SCAR2, Protein SCAR2, Arabidopsis thaliana [Q5XPJ9]

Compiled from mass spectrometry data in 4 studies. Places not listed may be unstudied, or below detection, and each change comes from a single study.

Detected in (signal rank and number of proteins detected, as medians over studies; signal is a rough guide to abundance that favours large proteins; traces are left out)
whole plant  no. 6400 of 10000 (1 study)

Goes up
snap33-1 mutant vs wild type [12-day-old Arabidopsis thaliana seedlings]: 4.5-fold (n=3)

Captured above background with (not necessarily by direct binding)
YFP-RH3 pull-down vs untransformed control, Pst DC3000 hrcC- inoculated [anti-GFP pull-downs from leaves of adult Arabidopsis thaliana plants inoculated with Pseudomonas syringae pv. tomato DC3000 hrcC-]: quantified only in RH3 hrcC- (n=3)
YFP-RH3 pull-down vs untransformed control, Pst DC3000 (HopZ1a) inoculated [anti-GFP pull-downs from leaves of adult Arabidopsis thaliana plants inoculated with Pseudomonas syringae pv. tomato DC3000 (HopZ1a)]: quantified only in RH3 HopZ1a (n=3)

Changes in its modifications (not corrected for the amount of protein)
T395 phosphorylation (Q5XPJ9): phosphite vs phosphate-starved [Arabidopsis thaliana suspension cell cultures]: 4.4-fold lower (n=3)